Histone chaperone ASF1, putative (PF3D7_1224500), Plasmodium falciparum

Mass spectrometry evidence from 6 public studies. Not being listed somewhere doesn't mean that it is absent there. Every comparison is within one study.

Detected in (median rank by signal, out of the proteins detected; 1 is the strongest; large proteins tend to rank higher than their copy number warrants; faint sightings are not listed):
- stage V gametocytes  no. 190 of 2300 (1 study)
- asexual blood stage (Plasmodium falciparum with Homo sapiens)  no. 580 of 5900 (1 study)
- cultured cells  no. 760 of 3800 (2 studies, 530 to 1000)
- gametocytes  no. 1600 of 4300 (1 study)
- cultured cells (Plasmodium falciparum with Homo sapiens)  no. 1800 of 2600 (1 study)

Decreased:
- Plasmodium falciparum IGP2 gametocytes in cultured human red blood cells; DPL deletion vs wild type, day 12: 1.8x (n=4)

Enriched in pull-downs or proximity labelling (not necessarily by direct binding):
- streptavidin pull-downs from schizont-stage Plasmodium falciparum NF54 parasites cultured in human erythrocytes; PfSAMS-GFP-BirA pull-down vs wild-type NF54 control pull-down: 2x (n=3)